# V5IF01 Putative secreted protein in Ixodes ricinus

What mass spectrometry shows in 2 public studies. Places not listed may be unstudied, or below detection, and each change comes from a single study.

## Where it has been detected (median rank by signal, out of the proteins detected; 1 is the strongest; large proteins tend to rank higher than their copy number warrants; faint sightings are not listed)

eggs | no. 99 of 210 (1 study)

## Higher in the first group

arginine kinase RNAi knockdown vs GFP control RNAi, in egg clutches of Ixodes ricinus females: 9.1-fold (n=3)
4 days after detachment vs unfed, in midgut of adult female Ixodes ricinus ticks: quantified only in 4 days after detach (n=3)
6 days after detachment vs unfed, in midgut of adult female Ixodes ricinus ticks: quantified only in 6 days after detach (n=3)
11 days after detachment vs unfed, in midgut of adult female Ixodes ricinus ticks: quantified only in 11 days after detach (n=3)